== Drosophila melanogaster Trafficking protein particle complex subunit (Trs23) ==

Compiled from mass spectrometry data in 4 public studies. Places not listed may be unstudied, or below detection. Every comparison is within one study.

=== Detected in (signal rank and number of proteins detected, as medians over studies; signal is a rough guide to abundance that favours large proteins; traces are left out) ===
- S2R+ cells	rank 2100 of 4200 (1 study)
- head	rank 3300 of 5800 (2 studies, 3100 to 3500)
- prepupa	rank 4000 of 6900 (1 study)

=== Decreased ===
- Drosophila S2R+ cells; Fl(2)d knockdown vs lacZ control knockdown: 1.9× (n=4)